**Haloferax volcanii rpl18e – 50S ribosomal protein L18e**

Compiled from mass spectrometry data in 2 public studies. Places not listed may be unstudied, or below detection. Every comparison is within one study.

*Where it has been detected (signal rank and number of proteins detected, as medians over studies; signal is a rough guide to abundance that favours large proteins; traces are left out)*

- cultured cells  #230 of 2200 (1 study)

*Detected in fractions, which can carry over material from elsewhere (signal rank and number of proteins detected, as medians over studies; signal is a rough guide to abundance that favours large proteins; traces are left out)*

- cultured cells, membranes  #15 of 2200 (1 study)
- cultured cells, soluble fraction  #37 of 2200 (1 study)